# RNPS1 RNA-binding protein with serine-rich domain 1 in Bos taurus

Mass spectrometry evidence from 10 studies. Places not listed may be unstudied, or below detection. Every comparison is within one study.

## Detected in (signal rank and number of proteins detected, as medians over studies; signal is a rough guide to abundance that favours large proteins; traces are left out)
* myoblasts  rank 320 of 4800 (1 study)
* granulosa cells  rank 530 of 4100 (1 study)
* peripheral blood lymphocytes  rank 850 of 1900 (1 study)
* soft palate epithelial cells (Bos taurus with Foot-and-mouth disease virus)  rank 1000 of 2400 (1 study)
* blastocyst  rank 1400 of 2300 (1 study)
* anterior pituitary  rank 1800 of 3800 (1 study)
* MDBK cells  rank 2100 of 3100 (1 study)
* MDBK cells (Bos taurus with Caprine alphaherpesvirus 1)  rank 2200 of 3100 (1 study)
* testis  rank 2800 of 4400 (1 study)

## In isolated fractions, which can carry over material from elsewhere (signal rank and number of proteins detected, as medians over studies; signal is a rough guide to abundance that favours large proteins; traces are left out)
* endometrium, decellularized extracellular matrix  rank 180 of 1900 (1 study)
* oviduct, decellularized extracellular matrix  rank 330 of 2500 (1 study)
* ovarian medulla, decellularized extracellular matrix  rank 440 of 2200 (1 study)
* ovarian cortex, decellularized extracellular matrix  rank 480 of 1900 (1 study)

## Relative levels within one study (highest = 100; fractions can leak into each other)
* endometrium decellularized extracellular matrix 100, oviduct decellularized extracellular matrix 53, ovarian medulla decellularized extracellular matrix 37, ovarian cortex decellularized extracellular matrix 29

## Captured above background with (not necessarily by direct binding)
* anti-alpha4s pull-down vs OX8 control antibody pull-down — immunoprecipitates from bovine testis — 7x (n=4)

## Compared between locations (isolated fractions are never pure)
* endometrium vs oviduct — Bos taurus decellularized extracellular matrix — 1.9x higher (n=10)